== kinesin-1 heavy chain (XP_020920464.1) in Sus scrofa ==

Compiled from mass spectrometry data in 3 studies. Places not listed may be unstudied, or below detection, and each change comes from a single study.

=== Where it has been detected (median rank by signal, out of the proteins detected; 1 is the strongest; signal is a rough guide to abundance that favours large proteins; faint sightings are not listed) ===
muscle satellite cells | #540 of 2700 (1 study)
heart | #600 of 1700 (1 study)
skeletal muscle (thigh) | #850 of 1700 (1 study)
skeletal muscle | #870 of 1800 (2 studies, 810 to 930)
skeletal muscle (upper arm) | #850 of 1600 (1 study)